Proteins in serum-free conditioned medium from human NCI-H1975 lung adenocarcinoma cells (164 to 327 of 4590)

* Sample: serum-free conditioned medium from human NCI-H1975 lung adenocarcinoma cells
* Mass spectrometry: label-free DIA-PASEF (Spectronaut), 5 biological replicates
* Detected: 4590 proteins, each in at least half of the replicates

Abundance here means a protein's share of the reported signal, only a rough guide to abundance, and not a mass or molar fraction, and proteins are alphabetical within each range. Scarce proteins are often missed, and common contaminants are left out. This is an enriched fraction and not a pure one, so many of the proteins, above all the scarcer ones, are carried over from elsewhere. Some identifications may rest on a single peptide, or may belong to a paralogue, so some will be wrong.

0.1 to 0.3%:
* AHCY (Adenosylhomocysteinase) [P23526]: usual location: cytoplasm and melanosome
* G6PD (Glucose-6-phosphate 1-dehydrogenase) [P11413]: usual location: cytoplasm and cytosol
* GOT1 (Aspartate aminotransferase, cytoplasmic) [P17174]: usual location: cytoplasm
* HNRNPA1 (Heterogeneous nuclear ribonucleoprotein A1) [P09651]: usual location: nucleus and cytoplasm
* KRT18 (Keratin, type I cytoskeletal 18) [P05783]: usual location: nucleus and cytoplasm
* PYGM (Glycogen phosphorylase, muscle form) [P11217]
* SPINT1 (Kunitz-type protease inhibitor 1) [O43278]: usual location: secreted and cytoplasm
* TXNDC17 (Thioredoxin domain-containing protein 17) [Q9BRA2]: usual location: cytoplasm

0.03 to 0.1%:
* ACTA1 (Actin, alpha skeletal muscle) [P68133]: usual location: cytoplasm and cytoskeleton
* ACTN1 (Alpha-actinin-1) [P12814]: usual location: cytoplasm and cytoskeleton
* AHNAK (Neuroblast differentiation-associated protein AHNAK) [Q09666]: usual location: nucleus
* ANXA5 (Annexin A5) [P08758]
* APEH (Acylamino-acid-releasing enzyme) [P13798]: usual location: cytoplasm
* APEX1 (DNA repair nuclease/redox regulator APEX1) [P27695]: usual location: nucleus and nucleolus
* APRT (Adenine phosphoribosyltransferase) [P07741]: usual location: cytoplasm
* ARHGDIA (Rho GDP-dissociation inhibitor 1) [P52565]: usual location: cytoplasm
* ARPC4 (Actin-related protein 2/3 complex subunit 4) [P59998]: usual location: cytoplasm and cytoskeleton
* ATP6AP1 (V-type proton ATPase subunit S1) [Q15904]: usual location: endoplasmic reticulum and cytoplasmic vesicle
* B4GALT1 (Beta-1,4-galactosyltransferase 1) [P15291]: usual location: Golgi and cell membrane
* BSG (Basigin) [P35613]: usual location: melanosome and cell membrane
* C3 (Complement C3) [P01024]: usual location: secreted and cell surface
* CALU (Calumenin) [O43852]: usual location: endoplasmic reticulum and Golgi
* CAST (Calpastatin) [P20810]
* CBX3 (Chromobox protein homolog 3) [Q13185]: usual location: nucleus
* CCN1 (CCN family member 1) [O00622]: usual location: secreted
* CCT4 (T-complex protein 1 subunit delta) [P50991]: usual location: cytoplasm and melanosome
* CCT8 (T-complex protein 1 subunit theta) [P50990]: usual location: cytoplasm and cytoskeleton
* CD109 (CD109 antigen) [Q6YHK3]: usual location: cell membrane
* CD46 (Membrane cofactor protein) [P15529]: usual location: cytoplasmic vesicle and secretory vesicle
* CDH3 (Cadherin-3) [P22223]: usual location: cell membrane
* CDV3 (Protein CDV3 homolog) [Q9UKY7]: usual location: cytoplasm
* CFB (Complement factor B) [P00751]: usual location: secreted and cell surface
* CNBP (CCHC-type zinc finger nucleic acid binding protein) [P62633]: usual location: nucleus and cytoplasm
* CNDP2 (Cytosolic non-specific dipeptidase) [Q96KP4]: usual location: cytoplasm
* COL6A1 (Collagen alpha-1(VI) chain) [P12109]: usual location: secreted and extracellular space
* CS (Citrate synthase, mitochondrial) [O75390]: usual location: mitochondrion
* CTSA (Lysosomal protective protein) [P10619]: usual location: lysosome
* CTSC (Dipeptidyl peptidase 1) [P53634]: usual location: lysosome
* CTSL (Procathepsin L) [P07711]: usual location: lysosome and apical cell membrane
* CTSZ (Cathepsin Z) [Q9UBR2]: usual location: lysosome
* CTTN (Src substrate cortactin) [Q14247]: usual location: cytoplasm and cytoskeleton
* CX3CL1 (Fractalkine) [P78423]: usual location: cell membrane and secreted
* CYCS (Cytochrome c) [P99999]: usual location: mitochondrion
* DCBLD2 (Discoidin, CUB and LCCL domain-containing protein 2) [Q96PD2]: usual location: membrane
* DPP3 (Dipeptidyl peptidase 3) [Q9NY33]: usual location: cytoplasm and cytosol
* DSC2 (Desmocollin-2) [Q02487]: usual location: cell membrane and cell junction
* DSTN (Destrin) [P60981]
* EEF1D (Elongation factor 1-delta) [P29692]: usual location: nucleus
* EFEMP1 (EGF-containing fibulin-like extracellular matrix protein 1) [Q12805]: usual location: secreted and extracellular space
* EIF4B (Eukaryotic translation initiation factor 4B) [P23588]
* EIF4H (Eukaryotic translation initiation factor 4H) [Q15056]: usual location: cytoplasm and perinuclear region
* EIF6 (Eukaryotic translation initiation factor 6) [P56537]: usual location: cytoplasm and nucleus
* F11R (Junctional adhesion molecule A) [Q9Y624]: usual location: cell junction and tight junction
* FASN (Fatty acid synthase) [P49327]: usual location: cytoplasm and melanosome
* FKBP4 (Peptidyl-prolyl cis-trans isomerase FKBP4) [Q02790]: usual location: cytoplasm and cytosol
* FLNB (Filamin-B) [O75369]: usual location: cytoplasm and cell cortex
* GDI2 (Rab GDP dissociation inhibitor beta) [P50395]: usual location: cytoplasm and membrane
* GNB2 (Guanine nucleotide-binding protein G(I)/G(S)/G(T) subunit beta-2) [P62879]: usual location: cytoplasm and perinuclear region
* GNS (N-acetylglucosamine-6-sulfatase) [P15586]: usual location: lysosome
* GOLM1 (Golgi membrane protein 1) [Q8NBJ4]: usual location: Golgi
* GOT2 (Aspartate aminotransferase, mitochondrial) [P00505]: usual location: mitochondrion and cell membrane
* GSTP1 (Glutathione S-transferase P) [P09211]: usual location: cytoplasm and mitochondrion
* H2BC12/H2BC12L/H2BC5/… (Histone H2B type 1-K) [O60814]: usual location: nucleus and chromosome
* HEXA (Beta-hexosaminidase subunit alpha) [P06865]: usual location: lysosome
* HINT1 (Adenosine 5'-monophosphoramidase HINT1) [P49773]: usual location: cytoplasm and nucleus
* HLA-A (HLA class I histocompatibility antigen, A alpha chain) [P04439]: usual location: cell membrane and endoplasmic reticulum
* HMGA1 (High mobility group protein HMG-I/HMG-Y) [P17096]: usual location: nucleus and chromosome
* HNRNPC (Heterogeneous nuclear ribonucleoproteins C1/C2) [P07910]: usual location: nucleus
* HNRNPD (Heterogeneous nuclear ribonucleoprotein D0) [Q14103]: usual location: nucleus and cytoplasm
* HSPA4 (Heat shock 70 kDa protein 4) [P34932]: usual location: cytoplasm
* IDH1 (Isocitrate dehydrogenase [NADP] cytoplasmic) [O75874]: usual location: cytoplasm and cytosol
* LAMB3 (Laminin subunit beta-3) [Q13751]: usual location: secreted and extracellular space
* LAMC1 (Laminin subunit gamma-1) [P11047]: usual location: secreted and extracellular space
* LAMC2 (Laminin subunit gamma-2) [Q13753]: usual location: secreted and extracellular space
* LASP1 (LIM and SH3 domain protein 1) [Q14847]: usual location: cytoplasm and cell cortex
* LGMN (Legumain) [Q99538]: usual location: lysosome
* LIPG (Endothelial lipase) [Q9Y5X9]: usual location: secreted
* MAP4 (Microtubule-associated protein 4) [P27816]: usual location: cytoplasm and cytoskeleton
* MARCKS (Myristoylated alanine-rich C-kinase substrate) [P29966]: usual location: cell membrane and cytoplasm
* MDK (Midkine) [P21741]: usual location: secreted
* MT1E (Metallothionein-1E) [P04732]
* MT2A/MT1G/MT1X (Metallothionein-2) [P02795]
* MTHFD1 (C-1-tetrahydrofolate synthase, cytoplasmic) [P11586]: usual location: cytoplasm
* MYH9 (Myosin-9) [P35579]: usual location: cytoplasm and cytoskeleton
* MYL12B/MYL12A (Myosin regulatory light chain 12B) [O14950]
* NACA (Nascent polypeptide-associated complex subunit alpha, muscle-specific form) [E9PAV3]: usual location: cytoplasm and nucleus
* NAMPT (Nicotinamide phosphoribosyltransferase) [P43490]: usual location: nucleus and cytoplasm
* NBL1 (Neuroblastoma suppressor of tumorigenicity 1) [P41271]: usual location: secreted
* NCL (Nucleolin) [P19338]: usual location: nucleus and nucleolus
* NEDD8 (Ubiquitin-like protein NEDD8) [Q15843]: usual location: nucleus
* NME1 (Nucleoside diphosphate kinase A) [P15531]: usual location: cytoplasm and nucleus
* NONO (Non-POU domain-containing octamer-binding protein) [Q15233]: usual location: nucleus and nucleolus
* NPEPPS (Puromycin-sensitive aminopeptidase) [P55786]: usual location: cytoplasm and cytosol
* NRP1 (Neuropilin-1) [O14786]: usual location: secreted and mitochondrion
* NT5E (5'-nucleotidase) [P21589]: usual location: cell membrane
* P0DOX8 (Immunoglobulin lambda-1 light chain): usual location: secreted and cell membrane
* PARK7 (Parkinson disease protein 7) [Q99497]: usual location: cell membrane and cytoplasm
* PDCD6IP (Programmed cell death 6-interacting protein) [Q8WUM4]: usual location: cytoplasm and cytosol
* PFKP (ATP-dependent 6-phosphofructokinase, platelet type) [Q01813]: usual location: cytoplasm
* PGD (6-phosphogluconate dehydrogenase, decarboxylating) [P52209]: usual location: cytoplasm
* PGLS (6-phosphogluconolactonase) [O95336]: usual location: cytoplasm
* PGP (Glycerol-3-phosphate phosphatase) [A6NDG6]
* PLOD1 (Procollagen-lysine,2-oxoglutarate 5-dioxygenase 1) [Q02809]: usual location: rough endoplasmic reticulum membrane
* PNP (Purine nucleoside phosphorylase) [P00491]: usual location: cytoplasm
* PPIC (Peptidyl-prolyl cis-trans isomerase C) [P45877]: usual location: cytoplasm
* PRCP (Lysosomal Pro-X carboxypeptidase) [P42785]: usual location: lysosome
* PRDX2 (Peroxiredoxin-2) [P32119]: usual location: cytoplasm
* PRKCSH (Glucosidase 2 subunit beta) [P14314]: usual location: endoplasmic reticulum
* PSMA4 (Proteasome subunit alpha type-4) [P25789]: usual location: cytoplasm and nucleus
* PSMB1 (Proteasome subunit beta type-1) [P20618]: usual location: cytoplasm and nucleus
* PSMB2 (Proteasome subunit beta type-2) [P49721]: usual location: cytoplasm and nucleus
* PSMB4 (Proteasome subunit beta type-4) [P28070]: usual location: cytoplasm and nucleus
* PSMB5 (Proteasome subunit beta type-5) [P28074]: usual location: cytoplasm and nucleus
* PSMB7 (Proteasome subunit beta type-7) [Q99436]: usual location: cytoplasm and nucleus
* PSMD2 (26S proteasome non-ATPase regulatory subunit 2) [Q13200]
* PSME2 (Proteasome activator complex subunit 2) [Q9UL46]
* PVR (Poliovirus receptor) [P15151]: usual location: cell membrane and secreted
* PYGL (Glycogen phosphorylase, liver form) [P06737]: usual location: cytoplasm and cytosol
* RAB11B (Ras-related protein Rab-11B) [Q15907]: usual location: recycling endosome membrane and cytoplasmic vesicle
* RAB11FIP1 (Rab11 family-interacting protein 1) [Q6WKZ4]: usual location: recycling endosome and cytoplasmic vesicle
* RAC1 (Ras-related C3 botulinum toxin substrate 1) [P63000]: usual location: cell membrane and melanosome
* RANBP1 (Ran-specific GTPase-activating protein) [P43487]
* RAP1B (Ras-related protein Rap-1b) [P61224]: usual location: cell membrane and cytoplasm
* RPLP2 (Large ribosomal subunit protein P2) [P05387]
* RPS28 (Small ribosomal subunit protein eS28) [P62857]: usual location: cytoplasm and cytosol
* RPS3 (Small ribosomal subunit protein uS3) [P23396]: usual location: cytoplasm and nucleus
* RPSA (Small ribosomal subunit protein uS2) [P08865]: usual location: cell membrane and cytoplasm
* RUVBL1 (RuvB-like 1) [Q9Y265]: usual location: nucleus and nucleoplasm
* S100A11 (Protein S100-A11) [P31949]: usual location: cytoplasm and nucleus
* S100A13 (Protein S100-A13) [Q99584]: usual location: cytoplasm and secreted
* SDF4 (45 kDa calcium-binding protein) [Q9BRK5]: usual location: Golgi and cytoplasm
* SEMA7A (Semaphorin-7A) [O75326]: usual location: cell membrane
* SFN (14-3-3 protein sigma) [P31947]: usual location: cytoplasm and nucleus
* SH3BGRL3 (SH3 domain-binding glutamic acid-rich-like protein 3) [Q9H299]: usual location: cytoplasm and cytosol
* SND1 (Staphylococcal nuclease domain-containing protein 1) [Q7KZF4]: usual location: cytoplasm and nucleus
* SOD1 (Superoxide dismutase [Cu-Zn]) [P00441]: usual location: cytoplasm and nucleus
* SPTAN1 (Spectrin alpha chain, non-erythrocytic 1) [Q13813]: usual location: cytoplasm and cytoskeleton
* SPTBN1 (Spectrin beta chain, non-erythrocytic 1) [Q01082]: usual location: cytoplasm and cytoskeleton
* SRPX2 (Sushi repeat-containing protein SRPX2) [O60687]: usual location: secreted and cytoplasm
* SSBP1 (Single-stranded DNA-binding protein, mitochondrial) [Q04837]: usual location: mitochondrion
* ST13 (Hsc70-interacting protein) [P50502]: usual location: cytoplasm
* STMN1 (Stathmin) [P16949]: usual location: cytoplasm and cytoskeleton
* SUMO2 (Small ubiquitin-related modifier 2) [P61956]: usual location: nucleus and pml body
* SYPL1 (Synaptophysin-like protein 1) [Q16563]: usual location: cytoplasmic vesicle membrane and melanosome
* TALDO1 (Transaldolase) [P37837]: usual location: nucleus and cytoplasm
* TFRC (Transferrin receptor protein 1) [P02786]: usual location: cell membrane and melanosome
* TINAGL1 (Tubulointerstitial nephritis antigen-like) [Q9GZM7]: usual location: secreted
* TK2 (Thymidine kinase 2, mitochondrial) [O00142]: usual location: mitochondrion
* TNC (Tenascin) [P24821]: usual location: secreted and extracellular space
* TPM3 (Tropomyosin alpha-3 chain) [P06753]: usual location: cytoplasm and cytoskeleton
* TPM4 (Tropomyosin alpha-4 chain) [P67936]: usual location: cytoplasm and cytoskeleton
* TUBA1B (Tubulin alpha-1B chain) [P68363]: usual location: cytoplasm and cytoskeleton
* TUBA4B (Tubulin-like protein alpha-4B) [Q9H853]: usual location: cytoplasm and cytoskeleton
* TUBB (Tubulin beta chain) [P07437]: usual location: cytoplasm and cytoskeleton
* UBA1 (Ubiquitin-like modifier-activating enzyme 1) [P22314]: usual location: cytoplasm and mitochondrion
* UBE2L3 (Ubiquitin-conjugating enzyme E2 L3) [P68036]: usual location: nucleus and cytoplasm
* USP19 (Ubiquitin carboxyl-terminal hydrolase 19) [O94966]: usual location: endoplasmic reticulum
* VCL (Vinculin) [P18206]: usual location: cell membrane and cell junction
* VEGFA (Vascular endothelial growth factor A, long form) [P15692]: usual location: cytoplasm and nucleus
* VGF (Neurosecretory protein VGF) [O15240]: usual location: secreted and cytoplasmic vesicle
* YBX1 (Y-box-binding protein 1) [P67809]: usual location: cytoplasm and nucleus
* YIPF3 (Protein YIPF3) [Q9GZM5]: usual location: cell membrane and cytoplasm
* YWHAQ (14-3-3 protein theta) [P27348]: usual location: cytoplasm
* ZYX (Zyxin) [Q15942]: usual location: cytoplasm and cytoskeleton